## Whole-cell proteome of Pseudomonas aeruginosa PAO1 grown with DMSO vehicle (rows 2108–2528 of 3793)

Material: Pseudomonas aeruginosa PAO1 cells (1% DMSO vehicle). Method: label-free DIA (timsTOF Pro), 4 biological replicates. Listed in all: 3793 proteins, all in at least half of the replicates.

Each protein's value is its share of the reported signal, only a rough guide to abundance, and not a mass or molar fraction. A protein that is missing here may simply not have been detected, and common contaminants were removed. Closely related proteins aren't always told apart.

| rank | gene name | protein | share (ppm) |
| --- | --- | --- | --- |
| 2108 | PA2029 | Helix-turn-helix domain-containing protein | 60 |
| 2109 | PA1736 | Probable acyl-CoA thiolase | 60 |
| 2110 | PA4621 | Probable oxidoreductase | 60 |
| 2111 | PA1808 | Probable permease of ABC transporter | 60 |
| 2112 | PA3248 | N-acetyltransferase domain-containing protein | 60 |
| 2113 | tpm | Thiopurine S-methyltransferase | 60 |
| 2114 | hcpA | Major exported protein | 60 |
| 2115 | pqqB | Coenzyme PQQ synthesis protein B | 60 |
| 2116 | PA0541 | Cytochrome c | 60 |
| 2117 | PA1877 | Probable secretion protein | 60 |
| 2118 | PA5177 | Probable hydrolase | 60 |
| 2119 | PA2802 | Probable transcriptional regulator | 60 |
| 2120 | PA4702 | Pentapeptide repeat-containing protein | 60 |
| 2121 | PA3856 | SnoaL-like domain-containing protein | 60 |
| 2122 | pilX | Type 4 fimbrial biogenesis protein PilX | 60 |
| 2123 | PA1429 | Probable cation-transporting P-type ATPase | 60 |
| 2124 | PA2727 | Protein kinase domain-containing protein | 60 |
| 2125 | PA3730 | DUF1449 family protein | 60 |
| 2126 | PA1407 | S-adenosylmethionine-dependent methyltransferase domain-containing protein | 60 |
| 2127 | PA4359 | Ferrous iron transporter FeoA domain-containing protein | 60 |
| 2128 | ubiJ | Ubiquinone biosynthesis accessory factor UbiJ | 60 |
| 2129 | PA2024 | Uncharacterized protein PA2024 | 60 |
| 2130 | PA2363 | Type VI secretion system baseplate subunit TssK | 60 |
| 2131 | mnmE | tRNA modification GTPase MnmE | 60 |
| 2132 | mreC | Cell shape-determining protein MreC | 60 |
| 2133 | rsmC | Ribosomal RNA small subunit methyltransferase C | 59 |
| 2134 | cbpA | cAMP-binding protein A | 59 |
| 2135 | PA5178 | Peptidoglycan-binding protein LysM | 59 |
| 2136 | PA1857 | DUF808 domain-containing protein | 59 |
| 2137 | PA4195 | Probable binding protein component of ABC transporter | 59 |
| 2138 | corA | Magnesium/cobalt transport protein | 59 |
| 2139 | PA2957 | Probable transcriptional regulator | 59 |
| 2140 | ssuD | Alkanesulfonate monooxygenase | 59 |
| 2141 | PA2329 | Probable ATP-binding component of ABC transporter | 59 |
| 2142 | gltR | Transcriptional regulatory protein GltR | 59 |
| 2143 | PA3535 | Probable serine protease | 59 |
| 2144 | PA5314 | (S)-ureidoglycine aminohydrolase cupin domain-containing protein | 59 |
| 2145 | PA5502 | Lipoprotein | 59 |
| 2146 | PA0657 | Probable ATPase | 59 |
| 2147 | wspA | Probable chemotaxis transducer | 59 |
| 2148 | PA2002 | Short-chain fatty acid transporter | 59 |
| 2149 | slyX | Protein SlyX homolog | 58 |
| 2150 | PA2366 | Uricase PuuD | 58 |
| 2151 | PA3301 | Serine aminopeptidase S33 domain-containing protein | 58 |
| 2152 | PA2993 | FAD:protein FMN transferase | 58 |
| 2153 | PA1662 | Probable ClpA/B-type protease | 58 |
| 2154 | wzt | ABC subunit of A-band LPS efflux transporter | 58 |
| 2155 | PA3053 | Probable hydrolytic enzyme | 58 |
| 2156 | mcpN | Methyl-accepting chemotaxis protein McpN | 58 |
| 2157 | PA2352 | Probable glycerophosphoryl diester phosphodiesterase | 58 |
| 2158 | PA5081 | Nudix hydrolase domain-containing protein | 58 |
| 2159 | hldD | ADP-L-glycero-D-manno-heptose-6-epimerase | 58 |
| 2160 | mutM | Formamidopyrimidine-DNA glycosylase | 58 |
| 2161 | sfsA | Sugar fermentation stimulation protein homolog | 58 |
| 2162 | earP | Protein-arginine rhamnosyltransferase | 58 |
| 2163 | PA3277 | Probable short-chain dehydrogenase | 58 |
| 2164 | PA4486 | Carboxymuconolactone decarboxylase-like domain-containing protein | 58 |
| 2165 | PA2162 | Probable glycosyl hydrolase | 58 |
| 2166 | PA0741 | NAD(P)-binding domain-containing protein | 58 |
| 2167 | flgL | Flagellar hook-associated protein type 3 FlgL | 58 |
| 2168 | PA4618 | XdhC family protein | 58 |
| 2169 | PA4879 | AsmA domain-containing protein | 58 |
| 2170 | PA3694 | Lipoprotein | 57 |
| 2171 | PA5008 | Heptose kinase | 57 |
| 2172 | moaA2 | GTP 3',8-cyclase 2 | 57 |
| 2173 | pigA | Heme oxygenase PigA | 57 |
| 2174 | atuB | Putative dehydrogenase involved in catabolism of citronellol | 57 |
| 2175 | PA2632 | Histone acetyltransferase HPA2 | 57 |
| 2176 | PA1164 | THIF-type NAD/FAD binding fold domain-containing protein | 57 |
| 2177 | rlmG | Ribosomal RNA large subunit methyltransferase G | 57 |
| 2178 | sstT | Serine/threonine transporter SstT | 57 |
| 2179 | PA4659 | Probable transcriptional regulator | 57 |
| 2180 | hflD | High frequency lysogenization protein HflD homolog | 57 |
| 2181 | PA2403 | PepSY domain-containing protein | 57 |
| 2182 | xerD | Tyrosine recombinase XerD | 56 |
| 2183 | PA5047 | Peptidase M48 domain-containing protein | 56 |
| 2184 | PA1367 | PhzF family phenazine biosynthesis protein | 56 |
| 2185 | PA3086 | Rhomboid family intramembrane serine protease | 56 |
| 2186 | PA0536 | TPM domain-containing protein | 56 |
| 2187 | PA3297 | Probable ATP-dependent helicase | 56 |
| 2188 | PA2264 | Gluconate 2-dehydrogenase subunit 3 family protein | 56 |
| 2189 | wbpW | mannose-1-phosphate guanylyltransferase | 56 |
| 2190 | PA1336 | histidine kinase | 56 |
| 2191 | PA0735 | DUF4824 family protein | 56 |
| 2192 | PA2588 | Probable transcriptional regulator | 56 |
| 2193 | PA1819 | Probable amino acid permease | 56 |
| 2194 | PA1103 | Probable flagellar assembly protein | 56 |
| 2195 | PA1809 | Probable permease of ABC transporter | 56 |
| 2196 | PA4062 | Uncharacterized protein | 56 |
| 2197 | atuR | Putative repressor of atu genes | 56 |
| 2198 | cpdA | Cyclic AMP (cAMP) Phosphodiesterase, CpdA | 56 |
| 2199 | PA5186 | Probable iron-containing alcohol dehydrogenase | 56 |
| 2200 | rrmA | rRNA methyltransferase | 56 |
| 2201 | PA0057 | Metallo-beta-lactamase domain-containing protein | 55 |
| 2202 | cobM | Precorrin-4 C(11)-methyltransferase | 55 |
| 2203 | PA0012 | PilZ domain-containing protein | 55 |
| 2204 | PA4736 | DUF2845 domain-containing protein | 55 |
| 2205 | PA3463 | UPF0270 protein PA3463 | 55 |
| 2206 | PA4154 | SH3b domain-containing protein | 55 |
| 2207 | PA1648 | Probable oxidoreductase | 55 |
| 2208 | PA4162 | Probable short-chain dehydrogenase | 55 |
| 2209 | PA4157 | Probable transcriptional regulator | 55 |
| 2210 | PA3889 | Glycine-betaine-binding protein | 55 |
| 2211 | PA4401 | Probable glutathione S-transferase | 55 |
| 2212 | PA2942 | Probable magnesium chelatase | 55 |
| 2213 | mtlZ | Fructokinase | 55 |
| 2214 | PA3952 | DUF2076 domain-containing protein | 55 |
| 2215 | bphP | Bacteriophytochrome | 55 |
| 2216 | PA4583 | 3'-phosphate/5'-hydroxy nucleic acid ligase | 55 |
| 2217 | PA3042 | Uncharacterized protein | 55 |
| 2218 | PA3979 | DUF1820 family protein | 55 |
| 2219 | kup | Probable potassium transport system protein Kup | 54 |
| 2220 | fecA | Fe(III) dicitrate transport protein FecA | 54 |
| 2221 | impA | Immunomodulating metalloprotease | 54 |
| 2222 | PA4435 | Probable acyl-CoA dehydrogenase | 54 |
| 2223 | PA1354 | YCII-related domain-containing protein | 54 |
| 2224 | PA3260 | Probable transcriptional regulator | 54 |
| 2225 | ftsL | Cell division protein FtsL | 54 |
| 2226 | PA1285 | Probable transcriptional regulator | 54 |
| 2227 | PA1665 | FHA domain-containing protein | 54 |
| 2228 | PA2201 | PoNi C-terminal domain-containing protein | 54 |
| 2229 | glnD | Bifunctional uridylyltransferase/uridylyl-removing enzyme | 54 |
| 2230 | aceK | Isocitrate dehydrogenase kinase/phosphatase | 54 |
| 2231 | PA5022 | Mechanosensitive channel MscK | 54 |
| 2232 | phnC1 | Phosphonates import ATP-binding protein PhnC 1 | 54 |
| 2233 | PA1222 | Membrane-bound lytic murein transglycosylase A | 54 |
| 2234 | PA5433 | N-acetyltransferase domain-containing protein | 54 |
| 2235 | PA1926 | YcaO domain-containing protein | 54 |
| 2236 | csrA | Translational regulator CsrA | 54 |
| 2237 | PA0361 | Glutathione hydrolase proenzyme | 54 |
| 2238 | tgt | Queuine tRNA-ribosyltransferase | 54 |
| 2239 | PA0169 | GGDEF domain-containing protein | 54 |
| 2240 | rimI | [Ribosomal protein S18]-alanine N-acetyltransferase | 54 |
| 2241 | PA4371 | Cytochrome c domain-containing protein | 53 |
| 2242 | spuH | Polyamine transport protein PotI | 53 |
| 2243 | PA4278 | SPOR domain-containing protein | 53 |
| 2244 | PA4717 | Neutral zinc metallopeptidase | 53 |
| 2245 | PA1558 | KANL3/Tex30 alpha/beta hydrolase-like domain-containing protein | 53 |
| 2246 | pilI | Protein PilI | 53 |
| 2247 | PA5062 | Polyhydroxyalkanoic acid system protein | 53 |
| 2248 | retS | histidine kinase | 53 |
| 2249 | mraY | Phospho-N-acetylmuramoyl-pentapeptide-transferase | 53 |
| 2250 | recQ | DNA helicase | 53 |
| 2251 | cobC | Threonine-phosphate decarboxylase | 53 |
| 2252 | PA1280 | Histidine phosphatase family protein | 53 |
| 2253 | argE | Acetylornithine deacetylase | 53 |
| 2254 | PA1605 | Amidohydrolase-related domain-containing protein | 53 |
| 2255 | PA0925 | DUF306 domain-containing protein | 53 |
| 2256 | PA2982 | Biopolymer transporter ExbD | 53 |
| 2257 | aat | Leucyl/phenylalanyl-tRNA--protein transferase | 53 |
| 2258 | hutF | Formimidoylglutamate deiminase | 52 |
| 2259 | antA | Anthranilate dioxygenase large subunit | 52 |
| 2260 | PA3794 | MFS transporter | 52 |
| 2261 | msrP | Protein-methionine-sulfoxide reductase catalytic subunit MsrP | 52 |
| 2262 | PA4398 | histidine kinase | 52 |
| 2263 | pcaB | 3-carboxy-cis,cis-muconate cycloisomerase | 52 |
| 2264 | roxS | histidine kinase | 52 |
| 2265 | soxR | Redox-sensitive transcriptional activator SoxR | 52 |
| 2266 | PA2875 | AAA family ATPase | 52 |
| 2267 | PA3827 | LPS export ABC transporter permease LptG | 52 |
| 2268 | PA3855 | Glutathione S-transferase family protein | 52 |
| 2269 | soxA | Sarcosine oxidase alpha subunit | 52 |
| 2270 | PA1433 | EAL domain-containing protein | 52 |
| 2271 | PA3672 | Probable ATP-binding component of ABC transporter | 52 |
| 2272 | PA3669 | DUF4340 domain-containing protein | 52 |
| 2273 | PA1408 | DUF3772 domain-containing protein | 52 |
| 2274 | PA2897 | Probable transcriptional regulator | 52 |
| 2275 | PA3123 | RidA family protein | 52 |
| 2276 | PA1221 | Carrier domain-containing protein | 51 |
| 2277 | PA2698 | Probable hydrolase | 51 |
| 2278 | PA0319 | DNA-binding protein | 51 |
| 2279 | PA4619 | Probable c-type cytochrome | 51 |
| 2280 | narX | Sensor protein | 51 |
| 2281 | cmoB | tRNA U34 carboxymethyltransferase | 51 |
| 2282 | atuD | Putative citronellyl-CoA dehydrogenase involved in catabolism of citronellol | 51 |
| 2283 | PA5104 | HutD family protein | 51 |
| 2284 | PA4792 | GP-PDE domain-containing protein | 51 |
| 2285 | PA5208 | TIGR00153 family protein | 51 |
| 2286 | PA0955 | Lipoprotein | 51 |
| 2287 | PA0859 | DSBA-like thioredoxin domain-containing protein | 51 |
| 2288 | PA0225 | Probable transcriptional regulator | 51 |
| 2289 | PA5371 | HotDog ACOT-type domain-containing protein | 51 |
| 2290 | PA1617 | Probable AMP-binding enzyme | 51 |
| 2291 | hitB | Iron (III)-transport system permease HitB | 51 |
| 2292 | PA3419 | UPF0162 protein PA3419 | 51 |
| 2293 | PA2722 | CENP-V/GFA domain-containing protein | 51 |
| 2294 | recD | RecBCD enzyme subunit RecD | 51 |
| 2295 | PA2799 | PilZ domain-containing protein | 50 |
| 2296 | PA0064 | Transmembrane protein | 50 |
| 2297 | PA2430 | RND efflux pump membrane fusion protein barrel-sandwich domain-containing protein | 50 |
| 2298 | PA0599 | DUF3530 family protein | 50 |
| 2299 | PA1504 | Probable transcriptional regulator | 50 |
| 2300 | waaP | Lipopolysaccharide core heptose(I) kinase WaaP | 50 |
| 2301 | recG | ATP-dependent DNA helicase RecG | 50 |
| 2302 | PA1995 | MmcQ/YjbR family DNA-binding protein | 50 |
| 2303 | PA3683 | DUF72 domain-containing protein | 50 |
| 2304 | lpxK | Tetraacyldisaccharide 4'-kinase | 50 |
| 2305 | zapA | Cell division protein ZapA | 50 |
| 2306 | tssA1 | Type VI secretion system component TssA1 | 50 |
| 2307 | PA4361 | Probable oxidoreductase | 50 |
| 2308 | opmD | Probable outer membrane protein | 50 |
| 2309 | PA0571 | DUF4375 domain-containing protein | 50 |
| 2310 | folK | 2-amino-4-hydroxy-6-hydroxymethyldihydropteridine pyrophosphokinase | 50 |
| 2311 | pchG | Pyochelin biosynthetic protein PchG | 50 |
| 2312 | katE | Catalase HPII | 50 |
| 2313 | PA1269 | Probable transcriptional regulator | 50 |
| 2314 | PA4048 | TIGR02281 family clan AA aspartic protease | 50 |
| 2315 | PA4993 | Metal ABC transporter ATPase | 50 |
| 2316 | tse5 | Toxin protein Tse5 | 50 |
| 2317 | PA1116 | RNA-binding domain-containing protein | 50 |
| 2318 | PA3826 | RDD domain-containing protein | 50 |
| 2319 | PA0922 | Transcriptional regulator | 50 |
| 2320 | wbpL | Glycosyltransferase WbpL | 50 |
| 2321 | PA5149 | Oxidoreductase | 50 |
| 2322 | PA1088 | Methyltransferase domain-containing protein | 50 |
| 2323 | opdP | Glycine-glutamate dipeptide porin OpdP | 50 |
| 2324 | pcaQ | Transcriptional regulator PcaQ | 49 |
| 2325 | PA3240 | Putative quercetin 2,3-dioxygenase PA3240 | 49 |
| 2326 | tsi3 | Immune protein Tsi3 | 49 |
| 2327 | mifR | MifR | 49 |
| 2328 | lysP | Lysine-specific permease | 49 |
| 2329 | bpt | Aspartate/glutamate leucyltransferase | 49 |
| 2330 | tesB | Acyl-CoA thioesterase II | 49 |
| 2331 | tyrS1 | Tyrosine--tRNA ligase 1 | 49 |
| 2332 | hemA | Glutamyl-tRNA reductase | 49 |
| 2333 | PA2482 | Probable cytochrome c | 49 |
| 2334 | PA3199 | YrdC-like domain-containing protein | 49 |
| 2335 | ptxS | HTH-type transcriptional regulator PtxS | 49 |
| 2336 | PA4135 | Probable transcriptional regulator | 49 |
| 2337 | PA4831 | Probable transcriptional regulator | 49 |
| 2338 | fliF | Flagellar M-ring protein | 49 |
| 2339 | PA1896 | Uncharacterized protein | 49 |
| 2340 | wapR | Alpha-1,3-rhamnosyltransferase WapR | 49 |
| 2341 | holA | DNA polymerase III subunit delta | 49 |
| 2342 | PA2989 | PilZ domain-containing protein | 49 |
| 2343 | folM | Dihydromonapterin reductase, FolM | 48 |
| 2344 | PA0360 | Sel1 repeat family protein | 48 |
| 2345 | PA1234 | Thioredoxin family protein | 48 |
| 2346 | PA2694 | Probable thioredoxin | 48 |
| 2347 | PA2559 | DUF4946 domain-containing protein | 48 |
| 2348 | PA2567 | Cyclic di-GMP phosphodiesterase PA2567 | 48 |
| 2349 | PA3402 | RND efflux pump membrane fusion protein barrel-sandwich domain-containing protein | 48 |
| 2350 | PA5071 | Ribosomal RNA small subunit methyltransferase E | 48 |
| 2351 | ccmH | Cytochrome c-type biogenesis protein CcmH | 48 |
| 2352 | PA4348 | Metallo-beta-lactamase domain-containing protein | 48 |
| 2353 | PA5202 | Thioesterase domain-containing protein | 48 |
| 2354 | cpg2 | Carboxypeptidase G2 | 48 |
| 2355 | PA5247 | UPF0178 protein PA5247 | 48 |
| 2356 | xdhB | Xanthine dehydrogenase | 48 |
| 2357 | fabF2 | 3-oxoacyl-[acyl-carrier-protein] synthase 2 | 48 |
| 2358 | PA2527 | Probable Resistance-Nodulation-Cell Division (RND) efflux transporter | 48 |
| 2359 | mltG | Endolytic murein transglycosylase | 48 |
| 2360 | PA0328 | Autotransporter domain-containing protein | 48 |
| 2361 | hmp | Flavohemoprotein | 47 |
| 2362 | PA3259 | Sel1 repeat family protein | 47 |
| 2363 | PA0483 | Probable acetyltransferase | 47 |
| 2364 | PA2076 | Probable transcriptional regulator | 47 |
| 2365 | PA0658 | Probable short-chain dehydrogenase | 47 |
| 2366 | PA4499 | Probable transcriptional regulator | 47 |
| 2367 | PA4616 | Probable c4-dicarboxylate-binding protein | 47 |
| 2368 | PA3354 | DUF2064 domain-containing protein | 47 |
| 2369 | fimU | Type II secretion system protein H | 47 |
| 2370 | PA2607 | Sulfurtransferase complex subunit TusB | 47 |
| 2371 | PA0309 | DUF2059 domain-containing protein | 47 |
| 2372 | PA5103 | ABC-type glycine betaine transport system substrate-binding domain-containing protein | 47 |
| 2373 | PA1622 | Probable hydrolase | 47 |
| 2374 | PA0144 | Nucleoside 2-deoxyribosyltransferase | 47 |
| 2375 | PA4490 | Uncharacterized protein PA4490 | 47 |
| 2376 | PA2032 | Probable transcriptional regulator | 47 |
| 2377 | PA2771 | GGDEF domain-containing protein | 47 |
| 2378 | pobA | p-hydroxybenzoate hydroxylase | 47 |
| 2379 | nhaP2 | K(+)/H(+) antiporter NhaP2 | 47 |
| 2380 | PA5307 | Dicarboxylate transport domain-containing protein | 47 |
| 2381 | PA3995 | Probable transcriptional regulator | 46 |
| 2382 | PA1728 | Regulator of ribonuclease activity B domain-containing protein | 46 |
| 2383 | PA2728 | DNA2/NAM7 helicase-like C-terminal domain-containing protein | 46 |
| 2384 | PA2551 | Probable transcriptional regulator | 46 |
| 2385 | PA0388 | DUF4426 domain-containing protein | 46 |
| 2386 | PA3414 | Secreted protein | 46 |
| 2387 | PA0284 | DUF2292 domain-containing protein | 46 |
| 2388 | PA1075 | DUF2288 domain-containing protein | 46 |
| 2389 | PA3350 | Flagella basal body P-ring formation protein FlgA | 46 |
| 2390 | PA1030 | RES domain-containing protein | 46 |
| 2391 | PA3945 | N-acetyltransferase domain-containing protein | 46 |
| 2392 | pstC | Membrane protein component of ABC phosphate transporter | 46 |
| 2393 | PA3214 | ABC-type transport auxiliary lipoprotein component domain-containing protein | 46 |
| 2394 | rhlA | 3-(3-hydroxydecanoyloxy)decanoate synthase | 46 |
| 2395 | nalD | NalD | 46 |
| 2396 | PA1489 | FAD/NAD(P)-binding oxidoreductase | 46 |
| 2397 | ispE | 4-diphosphocytidyl-2-C-methyl-D-erythritol kinase | 46 |
| 2398 | PA1014 | Probable glycosyl transferase | 46 |
| 2399 | PA3267 | Phospholipid/glycerol acyltransferase domain-containing protein | 46 |
| 2400 | PA3185 | Putative glucose-6-phosphate 1-epimerase | 46 |
| 2401 | PA4899 | Probable aldehyde dehydrogenase | 46 |
| 2402 | pcpS | Enterobactin synthase component D | 46 |
| 2403 | PA1016 | Thiolase C-terminal domain-containing protein | 46 |
| 2404 | PA4705 | Haem-binding uptake Tiki superfamily ChaN domain-containing protein | 46 |
| 2405 | pqqF | Coenzyme PQQ synthesis protein F | 46 |
| 2406 | pvdP | PvdP | 45 |
| 2407 | pslD | PslD | 45 |
| 2408 | PA5061 | Poly(3-hydroxyalkanoate) granule-associated protein PhaI | 45 |
| 2409 | PA3668 | Fe-S metabolism associated domain-containing protein | 45 |
| 2410 | PA4596 | Probable transcriptional regulator | 45 |
| 2411 | PA5096 | Probable binding protein component of ABC transporter | 45 |
| 2412 | tssF1 | Type VI secretion system component TssF1 | 45 |
| 2413 | PA3080 | Photosynthesis system II assembly factor Ycf48/Hcf136-like domain-containing protein | 45 |
| 2414 | PA4716 | PhzF family phenazine biosynthesis protein | 45 |
| 2415 | np20 | Transcriptional regulator np20 | 45 |
| 2416 | PA0542 | DUF1090 domain-containing protein | 45 |
| 2417 | PA3133 | Probable transcriptional regulator | 45 |
| 2418 | PA5519 | HotDog ACOT-type domain-containing protein | 45 |
| 2419 | bauD | Probable GABA permease | 45 |
| 2420 | PA0460 | DUF2780 domain-containing protein | 45 |
| 2421 | PA5181 | Probable oxidoreductase | 45 |
| 2422 | PA0156 | Probable Resistance-Nodulation-Cell Division (RND) efflux membrane fusion protein | 45 |
| 2423 | PA3739 | Probable sodium/hydrogen antiporter | 45 |
| 2424 | arnT | Undecaprenyl phosphate-alpha-4-amino-4-deoxy-L-arabinose arabinosyl transferase | 45 |
| 2425 | PA3077 | Probable two-component response regulator | 45 |
| 2426 | PA3091 | Chromosome partitioning protein ParA | 45 |
| 2427 | PA4843 | Probable two-component response regulator | 44 |
| 2428 | wspC | Probable biofilm formation methyltransferase WspC | 44 |
| 2429 | PA1305 | MFS transporter | 44 |
| 2430 | PA3322 | HTH merR-type domain-containing protein | 44 |
| 2431 | PA0821 | DUF3396 domain-containing protein | 44 |
| 2432 | PA0380 | Sulfur carrier protein ThiS | 44 |
| 2433 | PA0789 | Probable amino acid permease | 44 |
| 2434 | ispA | Geranyltranstransferase | 44 |
| 2435 | PA3433 | Probable transcriptional regulator | 44 |
| 2436 | PA3921 | Probable transcriptional regulator | 44 |
| 2437 | PA2745 | Probable hydrolase | 44 |
| 2438 | dgt2 | Deoxyguanosinetriphosphate triphosphohydrolase-like protein | 44 |
| 2439 | PA3598 | CN hydrolase domain-containing protein | 44 |
| 2440 | PA5052 | SPOR domain-containing protein | 44 |
| 2441 | PA2251 | XRE family transcriptional regulator | 44 |
| 2442 | tli3 | Type VI lipase immunity protein Tli3 | 44 |
| 2443 | glcC | Transcriptional regulator GlcC | 44 |
| 2444 | PA3693 | Macro domain-containing protein PA3693 | 44 |
| 2445 | PA5094 | Probable ATP-binding component of ABC transporter | 44 |
| 2446 | PA0066 | Gamma carbonic anhydrase family protein | 44 |
| 2447 | PA5423 | DUF3299 domain-containing protein | 44 |
| 2448 | PA5428 | Probable transcriptional regulator | 44 |
| 2449 | PA4185 | Probable transcriptional regulator | 44 |
| 2450 | mexG | DoxX family protein | 44 |
| 2451 | PA5478 | Nucleoside transporter/FeoB GTPase Gate domain-containing protein | 44 |
| 2452 | PA5002 | Uncharacterized protein | 44 |
| 2453 | pilZ | Type 4 fimbrial biogenesis protein PilZ | 44 |
| 2454 | lppL | Lipopeptide | 44 |
| 2455 | PA1646 | Probable chemotaxis transducer | 43 |
| 2456 | PA4312 | DUF2334 domain-containing protein | 43 |
| 2457 | PA1243 | histidine kinase | 43 |
| 2458 | PA3883 | Probable short-chain dehydrogenase | 43 |
| 2459 | PA5395 | Nuclear transport factor 2 family protein | 43 |
| 2460 | PA0920 | Phosphatidylglycerol lysyltransferase | 43 |
| 2461 | PA1753 | UspA domain-containing protein | 43 |
| 2462 | PA3197 | SMC-Scp complex subunit ScpB | 43 |
| 2463 | PA4508 | Probable transcriptional regulator | 43 |
| 2464 | PA3020 | Probable soluble lytic transglycosylase | 43 |
| 2465 | amgS | histidine kinase | 43 |
| 2466 | PA5406 | Cell division protein ZapB | 43 |
| 2467 | PA0061 | Lipoprotein | 43 |
| 2468 | PA5412 | Ferredoxin | 43 |
| 2469 | phhR | HTH-type transcriptional regulatory protein TyrR | 42 |
| 2470 | PA0027 | PpiC domain-containing protein | 42 |
| 2471 | cobL | Precorrin-6Y C(5,15)-methyltransferase [decarboxylating] | 42 |
| 2472 | ureC | Urease subunit alpha | 42 |
| 2473 | PA0547 | Probable transcriptional regulator | 42 |
| 2474 | PA3212 | Probable ATP-binding component of ABC transporter | 42 |
| 2475 | PA0333 | NAD-dependent epimerase/dehydratase domain-containing protein | 42 |
| 2476 | PA5059 | Probable transcriptional regulator | 42 |
| 2477 | atsA | Arylsulfatase | 42 |
| 2478 | PA4689 | Mce/MlaD domain-containing protein | 42 |
| 2479 | prtR | HTH-type transcriptional regulator PrtR | 42 |
| 2480 | PA2384 | Transcriptional repressor | 42 |
| 2481 | PA2318 | (S)-ureidoglycine aminohydrolase cupin domain-containing protein | 42 |
| 2482 | PA1892 | N-acetyltransferase domain-containing protein | 42 |
| 2483 | PA0436 | Probable transcriptional regulator | 42 |
| 2484 | aph | Aminoglycoside 3'-phosphotransferase | 42 |
| 2485 | fliI | Flagellum-specific ATP synthase | 42 |
| 2486 | pilK | protein-glutamate O-methyltransferase | 42 |
| 2487 | PA0797 | Probable transcriptional regulator | 42 |
| 2488 | PA0386 | Heme chaperone HemW | 42 |
| 2489 | PA3951 | NYN domain-containing protein | 42 |
| 2490 | PA2417 | Probable transcriptional regulator | 42 |
| 2491 | PA2541 | Probable CDP-alcohol phosphatidyltransferase | 42 |
| 2492 | PA2542 | Translocation/assembly module TamB | 42 |
| 2493 | PA1860 | Class I SAM-dependent methyltransferase | 42 |
| 2494 | PA3271 | histidine kinase | 42 |
| 2495 | PA1012 | Metallo-beta-lactamase domain-containing protein | 42 |
| 2496 | PA5231 | Probable ATP-binding/permease fusion ABC transporter | 41 |
| 2497 | PA1859 | Probable transcriptional regulator | 41 |
| 2498 | bioF | 8-amino-7-oxononanoate synthase | 41 |
| 2499 | dauA | FAD-dependent catabolic D-arginine dehydrogenase DauA | 41 |
| 2500 | gcvP2 | Glycine dehydrogenase (decarboxylating) 2 | 41 |
| 2501 | PA1730 | Circularly permuted type 2 ATP-grasp protein | 41 |
| 2502 | PA5196 | Putative ATP-dependent zinc protease domain-containing protein | 41 |
| 2503 | PA5396 | Membrane dipeptidase | 41 |
| 2504 | PA4360 | Chromosome segregation ATPase | 41 |
| 2505 | ureB | Urease subunit beta | 41 |
| 2506 | PA0475 | Probable transcriptional regulator | 41 |
| 2507 | PA4607 | DUF3015 domain-containing protein | 41 |
| 2508 | PA4520 | Probable chemotaxis transducer | 41 |
| 2509 | PA3454 | Probable acyl-CoA thiolase | 41 |
| 2510 | PA5471 | 3'-phosphate/5'-hydroxy nucleic acid ligase | 40 |
| 2511 | PA1755 | Glutaredoxin | 40 |
| 2512 | PA1608 | Probable chemotaxis transducer | 40 |
| 2513 | fleR | Response regulator protein FleR | 40 |
| 2514 | PA2682 | Dienelactone hydrolase family protein | 40 |
| 2515 | PA2160 | Probable glycosyl hydrolase | 40 |
| 2516 | PA0389 | Methionine biosynthesis protein MetW | 40 |
| 2517 | PA5346 | HDOD domain-containing protein | 40 |
| 2518 | PA2450 | Secreted protein | 40 |
| 2519 | fptA | Fe(3+)-pyochelin receptor | 40 |
| 2520 | PA3215 | Probable transcriptional regulator | 40 |
| 2521 | PA0951 | UPF0761 membrane protein PA0951 | 40 |
| 2522 | uraA | Uracil permease | 40 |
| 2523 | PA5522 | Probable glutamine synthetase | 40 |
| 2524 | rnhB | Ribonuclease HII | 40 |
| 2525 | PA2372 | Uncharacterized protein | 40 |
| 2526 | PA2958 | Aminotransferase class V domain-containing protein | 39 |
| 2527 | PA3623 | Lipoprotein NlpD/LppB homolog | 39 |
| 2528 | xdhA | Xanthine dehydrogenase | 39 |